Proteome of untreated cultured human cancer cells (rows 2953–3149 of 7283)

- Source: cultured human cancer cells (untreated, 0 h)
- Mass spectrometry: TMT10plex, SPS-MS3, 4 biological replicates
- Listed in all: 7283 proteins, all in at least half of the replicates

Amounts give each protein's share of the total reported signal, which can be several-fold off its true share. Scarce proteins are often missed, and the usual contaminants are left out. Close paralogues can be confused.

CAP-Gly domain-containing linker protein 2 (CLIP2) [Q9UDT6]: 54 ppm; Protein TASOR 2 (TASOR2) [Q5VWN6]: 54 ppm; Enoyl-CoA delta isomerase 1, mitochondrial (ECI1) [P42126]: 54 ppm; Histone-lysine N-methyltransferase EZH2 (EZH2) [Q15910]: 54 ppm; Uncharacterized protein KIAA1143 (KIAA1143) [Q96AT1]: 53 ppm; NAD-capped RNA hydrolase NUDT12 (NUDT12) [Q9BQG2]: 53 ppm; Probable helicase with zinc finger domain (HELZ) [P42694]: 53 ppm; Cysteine-rich PDZ-binding protein (CRIPT) [Q9P021]: 53 ppm; Sorting nexin-8 (SNX8) [Q9Y5X2]: 53 ppm; Large ribosomal subunit protein eL37 (RPL37) [P61927]: 53 ppm; Perilipin-2 (PLIN2) [Q99541]: 53 ppm; Glutaminase kidney isoform, mitochondrial (GLS) [O94925]: 53 ppm; Glycogenin-1 (GYG1) [P46976]: 53 ppm; Protein-lysine N-trimethyltransferase SMYD5 (SMYD5) [Q6GMV2]: 53 ppm; 18S rRNA (guanine-N(7))-methyltransferase (BUD23) [O43709]: 53 ppm; Armadillo repeat-containing protein 10 (ARMC10) [Q8N2F6]: 53 ppm; Coiled-coil domain-containing protein 85C (CCDC85C) [A6NKD9]: 53 ppm; sn-1-specific diacylglycerol lipase ABHD11 (ABHD11) [Q8NFV4]: 53 ppm; Protein IMPACT (IMPACT) [Q9P2X3]: 53 ppm; Alanine--tRNA ligase, mitochondrial (AARS2) [Q5JTZ9]: 53 ppm; GTP-binding protein 10 (GTPBP10) [A4D1E9]: 53 ppm; Nucleoporin Nup43 (NUP43) [Q8NFH3]: 53 ppm; Zinc finger protein 691 (ZNF691) [Q5VV52]: 53 ppm; Elongator complex protein 1 (ELP1) [O95163]: 53 ppm.
Programmed cell death protein 10 (PDCD10) [Q9BUL8]: 53 ppm; N(G),N(G)-dimethylarginine dimethylaminohydrolase 1 (DDAH1) [O94760]: 53 ppm; 2-aminoethanethiol dioxygenase (ADO) [Q96SZ5]: 53 ppm; Nucleoporin SEH1 (SEH1L) [Q96EE3]: 53 ppm; Protein canopy homolog 2 (CNPY2) [Q9Y2B0]: 53 ppm; Zinc finger protein 148 (ZNF148) [Q9UQR1]: 53 ppm; RecQ-like DNA helicase BLM (BLM) [P54132]: 53 ppm; E3 ubiquitin-protein ligase CBL (CBL) [P22681]: 53 ppm; Nucleoside diphosphate kinase A (NME1) [P15531]: 53 ppm; Ubiquitin-associated protein 1 (UBAP1) [Q9NZ09]: 53 ppm; Mitochondrial genome maintenance exonuclease 1 (MGME1) [Q9BQP7]: 53 ppm; Dehydrogenase/reductase SDR family member 4 (DHRS4) [Q9BTZ2]: 53 ppm; Ubiquitin-associated protein 2 (UBAP2) [Q5T6F2]: 52 ppm; Replication factor C subunit 5 (RFC5) [P40937]: 52 ppm; Serine/arginine-rich splicing factor 11 (SRSF11) [Q05519]: 52 ppm; NAD kinase 2, mitochondrial (NADK2) [Q4G0N4]: 52 ppm; Zinc finger protein 780A (ZNF780A) [O75290]: 52 ppm; WD repeat-containing protein 46 (WDR46) [O15213]: 52 ppm; Atypical kinase COQ8B, mitochondrial (COQ8B) [Q96D53]: 52 ppm; Lysophosphatidylcholine acyltransferase 1 (LPCAT1) [Q8NF37]: 52 ppm; DNA/RNA-binding protein KIN17 (KIN) [O60870]: 52 ppm; 14-3-3 protein beta/alpha (YWHAB) [P31946]: 52 ppm; RNA-binding motif, single-stranded-interacting protein 3 (RBMS3) [Q6XE24]: 52 ppm; NK-tumor recognition protein (NKTR) [P30414]: 52 ppm.
Ras-related protein Rab-7a (RAB7A) [P51149]: 52 ppm; BEN domain-containing protein 3 (BEND3) [Q5T5X7]: 52 ppm; Acetoacetyl-CoA synthetase (AACS) [Q86V21]: 52 ppm; Zinc finger ZZ-type and EF-hand domain-containing protein 1 (ZZEF1) [O43149]: 52 ppm; Transcription initiation factor TFIID subunit 1 (TAF1/TAF1L) [P21675]: 52 ppm; Ankycorbin (RAI14) [Q9P0K7]: 52 ppm; Calcium-binding protein 39 (CAB39) [Q9Y376]: 52 ppm; N-alpha-acetyltransferase 16, NatA auxiliary subunit (NAA16) [Q6N069]: 52 ppm; RILP-like protein 1 (RILPL1) [Q5EBL4]: 52 ppm; Trans-Golgi network integral membrane protein 2 (TGOLN2) [O43493]: 52 ppm; Protein HEXIM1 (HEXIM1) [O94992]: 52 ppm; Nonsense-mediated mRNA decay factor SMG7 (SMG7) [Q92540]: 52 ppm; Protocadherin Fat 1 (FAT1) [Q14517]: 52 ppm; GTP-binding protein 2 (GTPBP2) [Q9BX10]: 52 ppm; Zinc finger CCCH domain-containing protein 7B (ZC3H7B) [Q9UGR2]: 52 ppm; Beta-arrestin-2 (ARRB2) [P32121]: 52 ppm; Rho guanine nucleotide exchange factor 12 (ARHGEF12) [Q9NZN5]: 52 ppm; Protein phosphatase 1F (PPM1F) [P49593]: 52 ppm; Spermidine synthase (SRM) [P19623]: 52 ppm; Ubiquitin carboxyl-terminal hydrolase MINDY-3 (MINDY3) [Q9H8M7]: 52 ppm; Regulator of G-protein signaling 10 (RGS10) [O43665]: 51 ppm; ADP-ribosylation factor-binding protein GGA2 (GGA2) [Q9UJY4]: 51 ppm; Protein SEC13 homolog (SEC13) [P55735]: 51 ppm; STAM-binding protein (STAMBP) [O95630]: 51 ppm.
Protein PML (PML) [P29590]: 51 ppm; U6 snRNA-associated Sm-like protein LSm5 (LSM5) [Q9Y4Y9]: 51 ppm; Macrophage migration inhibitory factor (MIF) [P14174]: 51 ppm; DISP complex protein LRCH3 (LRCH3) [Q96II8]: 51 ppm; NHP2-like protein 1 (SNU13) [P55769]: 51 ppm; Extended synaptotagmin-2 (ESYT2) [A0FGR8]: 51 ppm; Ras-related protein Rab-18 (RAB18) [Q9NP72]: 51 ppm; MAGUK p55 subfamily member 2 (MPP2) [Q14168]: 51 ppm; Mediator of RNA polymerase II transcription subunit 8 (MED8) [Q96G25]: 51 ppm; Acidic leucine-rich nuclear phosphoprotein 32 family member B (ANP32B) [Q92688]: 51 ppm; Long-chain-fatty-acid--CoA ligase 4 (ACSL4) [O60488]: 51 ppm; A-kinase anchor protein 8-like (AKAP8L) [Q9ULX6]: 51 ppm; Histone lysine demethylase PHF8 (PHF8) [Q9UPP1]: 51 ppm; Serine/threonine-protein phosphatase 4 regulatory subunit 2 (PPP4R2) [Q9NY27]: 51 ppm; Caspase-7 (CASP7) [P55210]: 51 ppm; Testis-expressed protein 10 (TEX10) [Q9NXF1]: 51 ppm; Ubiquitin carboxyl-terminal hydrolase 13 (USP13) [Q92995]: 51 ppm; Transmembrane emp24 domain-containing protein 5 (TMED5) [Q9Y3A6]: 51 ppm; cGMP-dependent protein kinase 1 (PRKG1) [Q13976]: 51 ppm; Histone acetyltransferase type B catalytic subunit (HAT1) [O14929]: 51 ppm; Arginine/serine-rich protein PNISR (PNISR) [Q8TF01]: 51 ppm; CGG triplet repeat-binding protein 1 (CGGBP1) [Q9UFW8]: 51 ppm; Protein ENL (MLLT1) [Q03111]: 51 ppm; RNA polymerase-associated protein LEO1 (LEO1) [Q8WVC0]: 51 ppm.
Cytoplasmic dynein 2 heavy chain 1 (DYNC2H1) [Q8NCM8]: 51 ppm; Mitogen-activated protein kinase 3 (MAPK3) [P27361]: 51 ppm; Zinc finger protein 460 (ZNF460) [Q14592]: 51 ppm; Transcription factor AP-4 (TFAP4) [Q01664]: 51 ppm; Cohesin subunit SA-1 (STAG1) [Q8WVM7]: 51 ppm; Influenza virus NS1A-binding protein (IVNS1ABP) [Q9Y6Y0]: 51 ppm; ER degradation-enhancing alpha-mannosidase-like protein 3 (EDEM3) [Q9BZQ6]: 51 ppm; Peptidyl-prolyl cis-trans isomerase FKBP14 (FKBP14) [Q9NWM8]: 51 ppm; Oxysterol-binding protein-related protein 1 (OSBPL1A) [Q9BXW6]: 51 ppm; Protein MIX23 (MIX23) [Q4VC31]: 51 ppm; Retinol dehydrogenase 13 (RDH13) [Q8NBN7]: 51 ppm; Zinc finger protein 444 (ZNF444) [Q8N0Y2]: 51 ppm; Mitochondrial import receptor subunit TOM5 homolog (TOMM5) [Q8N4H5]: 51 ppm; Mitochondrial import inner membrane translocase subunit TIM50 (TIMM50) [Q3ZCQ8]: 50 ppm; MAP kinase-activated protein kinase 5 (MAPKAPK5) [Q8IW41]: 50 ppm; Protein sprouty homolog 1 (SPRY1) [O43609]: 50 ppm; Aurora kinase A (AURKA) [O14965]: 50 ppm; Platelet-activating factor acetylhydrolase IB subunit alpha2 (PAFAH1B2) [P68402]: 50 ppm; RNA-binding protein with serine-rich domain 1 (RNPS1) [Q15287]: 50 ppm; tRNA (guanine-N(7)-)-methyltransferase (METTL1) [Q9UBP6]: 50 ppm; Ribosome biogenesis protein SLX9 homolog (SLX9) [Q9NSI2]: 50 ppm; NADH dehydrogenase [ubiquinone] 1 alpha subcomplex subunit 13 (NDUFA13) [Q9P0J0]: 50 ppm; Oligoribonuclease, mitochondrial (REXO2) [Q9Y3B8]: 50 ppm; Protein HGH1 homolog (HGH1) [Q9BTY7]: 50 ppm.
Homeobox protein Hox-C10 (HOXC10) [Q9NYD6]: 50 ppm; BRD4-interacting chromatin-remodeling complex-associated protein (BICRA) [Q9NZM4]: 50 ppm; COMM domain-containing protein 4 (COMMD4) [Q9H0A8]: 50 ppm; Liprin-beta-2 (PPFIBP2) [Q8ND30]: 50 ppm; Outer dense fiber protein 2 (ODF2) [Q5BJF6]: 50 ppm; Aprataxin (APTX) [Q7Z2E3]: 50 ppm; Thioredoxin (TXN) [P10599]: 50 ppm; Glycerophosphocholine phosphodiesterase GPCPD1 (GPCPD1) [Q9NPB8]: 50 ppm; TRAF family member-associated NF-kappa-B activator (TANK) [Q92844]: 50 ppm; Focal adhesion kinase 1 (PTK2) [E7ESA6]: 50 ppm; Zinc finger X-chromosomal protein (ZFX/ZFY) [P17010]: 50 ppm; Torsin-1B (TOR1B) [O14657]: 50 ppm; Huntingtin-interacting protein 1-related protein (HIP1R) [O75146]: 50 ppm; Dipeptidyl peptidase 1 (CTSC) [P53634]: 50 ppm; 3-ketoacyl-CoA thiolase, peroxisomal (ACAA1) [P09110]: 50 ppm; Dynactin subunit 6 (DCTN6) [O00399]: 50 ppm; Survival of motor neuron-related-splicing factor 30 (SMNDC1) [O75940]: 50 ppm; Acyl-CoA-binding domain-containing protein 5 (ACBD5) [Q5T8D3]: 50 ppm; Pre-mRNA-processing factor 39 (PRPF39) [Q86UA1]: 50 ppm; Large ribosomal subunit protein mL46 (MRPL46) [Q9H2W6]: 50 ppm; Peptidyl-prolyl cis-trans isomerase-like 4 (PPIL4) [Q8WUA2]: 50 ppm; Replication protein A 14 kDa subunit (RPA3) [P35244]: 50 ppm; Cell division cycle protein 16 homolog (CDC16) [Q13042]: 50 ppm; Crooked neck-like protein 1 (CRNKL1) [Q9BZJ0]: 50 ppm.
cAMP-regulated phosphoprotein 19 (ARPP19) [P56211]: 50 ppm; Prostaglandin E synthase 2 (PTGES2) [Q9H7Z7]: 50 ppm; N-terminal kinase-like protein (SCYL1) [Q96KG9]: 50 ppm; Mitochondrial fission factor (MFF) [Q9GZY8]: 49 ppm; N-acetylated-alpha-linked acidic dipeptidase 2 (NAALAD2) [Q9Y3Q0]: 49 ppm; Nuclear pore complex protein Nup85 (NUP85) [Q9BW27]: 49 ppm; Protein Niban 2 (NIBAN2) [Q96TA1]: 49 ppm; Histone-lysine N-methyltransferase 2D (KMT2D) [O14686]: 49 ppm; Ubiquitin-conjugating enzyme E2 E2 (UBE2E2) [Q96LR5]: 49 ppm; Peptidyl-prolyl cis-trans isomerase G (PPIG) [Q13427]: 49 ppm; Pyridoxal kinase (PDXK) [O00764]: 49 ppm; Bifunctional 3'-5' exonuclease/ATP-dependent helicase WRN (WRN) [Q14191]: 49 ppm; Pre-mRNA-splicing factor SLU7 (SLU7) [O95391]: 49 ppm; Histone deacetylase 4 (HDAC4) [P56524]: 49 ppm; Platelet-activating factor acetylhydrolase IB subunit beta (PAFAH1B1) [P43034]: 49 ppm; Ubinuclein-1 (UBN1) [Q9NPG3]: 49 ppm; Vacuolar protein sorting-associated protein VTA1 homolog (VTA1) [Q9NP79]: 49 ppm; TOX high mobility group box family member 4 (TOX4) [O94842]: 49 ppm; ATP-dependent RNA helicase DDX51 (DDX51) [Q8N8A6]: 49 ppm; Cyclin-T2 (CCNT2) [O60583]: 49 ppm; LYR motif-containing protein 4 (LYRM4) [Q9HD34]: 49 ppm; TSC22 domain family protein 4 (TSC22D4) [Q9Y3Q8]: 49 ppm; Large ribosomal subunit protein mL62 (MRPL58) [Q14197]: 49 ppm; Antiviral innate immune response receptor RIG-I (RIGI) [O95786]: 49 ppm.
Protein max (MAX) [P61244]: 49 ppm; SWI/SNF-related matrix-associated actin-dependent regulator of chromatin subfamily B member 1 (SMARCB1) [Q12824]: 49 ppm; AN1-type zinc finger protein 5 (ZFAND5) [O76080]: 49 ppm; Tyrosine-protein kinase ABL1 (ABL1) [P00519]: 49 ppm; Mitochondrial adenyl nucleotide antiporter SLC25A24 (SLC25A24) [Q6NUK1]: 49 ppm; Voltage-gated monoatomic cation channel TMEM109 (TMEM109) [Q9BVC6]: 49 ppm; COP9 signalosome complex subunit 3 (COPS3) [Q9UNS2]: 49 ppm; BOS complex subunit NCLN (NCLN) [Q969V3]: 49 ppm; GA-binding protein alpha chain (GABPA) [Q06546]: 48 ppm; Transmembrane 9 superfamily member 2 (TM9SF2) [Q99805]: 48 ppm; Acidic leucine-rich nuclear phosphoprotein 32 family member E (ANP32E) [Q9BTT0]: 48 ppm; Probable ATP-dependent RNA helicase DDX59 (DDX59) [Q5T1V6]: 48 ppm; GPALPP motifs-containing protein 1 (GPALPP1) [Q8IXQ4]: 48 ppm; Protein KTI12 homolog (KTI12) [Q96EK9]: 48 ppm; Serine/threonine-protein phosphatase 6 regulatory ankyrin repeat subunit C (ANKRD52) [Q8NB46]: 48 ppm; ATP-binding cassette sub-family D member 1 (ABCD1) [P33897]: 48 ppm; Dual specificity tyrosine-phosphorylation-regulated kinase 1A (DYRK1A) [A0A2R8Y6I6]: 48 ppm; Tuberin (TSC2) [P49815]: 48 ppm; Complex I intermediate-associated protein 30, mitochondrial (NDUFAF1) [Q9Y375]: 48 ppm; Signal transducing adapter molecule 1 (STAM) [Q92783]: 48 ppm; YEATS domain-containing protein 2 (YEATS2) [Q9ULM3]: 48 ppm; Uridine-cytidine kinase-like 1 (UCKL1) [Q9NWZ5]: 48 ppm; Oxysterol-binding protein-related protein 6 (OSBPL6) [Q9BZF3]: 48 ppm; Ribosomal protein eL22-like (RPL22L1) [Q6P5R6]: 48 ppm.
Vasculin (GPBP1) [Q86WP2]: 48 ppm; Uncharacterized protein C11orf98 (C11orf98) [E9PRG8]: 48 ppm; Acyl-CoA 6-desaturase (FADS2) [O95864]: 48 ppm; Nucleoplasmin-3 (NPM3) [O75607]: 48 ppm; ER membrane protein complex subunit 1 (EMC1) [Q8N766]: 48 ppm.